**BMAL1 chromatin immunoprecipitation versus IgG control in mouse lung at ZT10**

Lungs from C57BL/6N mice were collected at ZT10, late in the light phase, and crosslinked with formaldehyde. Sheared nuclear chromatin was then immunoprecipitated with an anti-BMAL1 antibody or with non-specific IgG. BMAL1 pairs with CLOCK or NPAS2 to drive circadian transcription, and its chromatin occupancy changes across the day.

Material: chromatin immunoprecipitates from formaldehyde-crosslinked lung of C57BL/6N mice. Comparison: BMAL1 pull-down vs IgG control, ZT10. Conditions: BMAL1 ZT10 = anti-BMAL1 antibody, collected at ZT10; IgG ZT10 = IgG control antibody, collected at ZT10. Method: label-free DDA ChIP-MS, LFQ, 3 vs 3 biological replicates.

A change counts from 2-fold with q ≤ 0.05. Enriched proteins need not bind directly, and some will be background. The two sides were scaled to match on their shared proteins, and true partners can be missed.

Of 2275 proteins compared, 13 were enriched.

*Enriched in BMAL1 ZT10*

| gene | protein id | name | fold | consistent replicates | q |
| --- | --- | --- | --- | --- | --- |
| Setd3 | Q91WC0 | Actin-histidine N-methyltransferase | 4.9-fold | 2/2 | 0.01 |
| Tmed10 | Q9D1D4 | Transmembrane emp24 domain-containing protein 10 | 3.9-fold | 3/3 | 0.03 |
| Nifk | Q91VE6 | MKI67 FHA domain-interacting nucleolar phosphoprotein | 3.6-fold | 3/3 | 0.01 |
| Kat7 | Q5SVQ0 | Histone acetyltransferase KAT7 | 3.2-fold | 3/3 | 0.01 |
| Rbbp4 | Q60972 | Histone-binding protein RBBP4 | 2.4-fold | 3/3 | 0.01 |
| Eif2s2 | Q99L45 | Eukaryotic translation initiation factor 2 subunit 2 | 2.2-fold | 3/3 | 0.02 |

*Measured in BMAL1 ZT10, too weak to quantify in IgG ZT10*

| gene name | accession | description | replicates detected |
| --- | --- | --- | --- |
| Bmal1 | Q9WTL8 | Basic helix-loop-helix ARNT-like protein 1 | 3/3 |
| Tnfsf12 | O54907 | Tumor necrosis factor ligand superfamily member 12 | 3/3 |
| Npas2 | P97460 | Neuronal PAS domain-containing protein 2 | 3/3 |
| Clock | O08785 | Circadian locomoter output cycles protein kaput | 3/3 |
| Acta2/Actg2 | P62737 | Actin, aortic smooth muscle | 3/3 |
| Riox2 | Q8CD15 | Ribosomal oxygenase 2 | 3/3 |
| Ythdf1 | P59326 | YTH domain-containing family protein 1 | 3/3 |

BMAL1 was absent from the IgG control and was enriched together with its partners CLOCK and NPAS2. A small set of other proteins was also enriched, including the histone acetyltransferase KAT7 and the chromatin-binding protein RBBP4.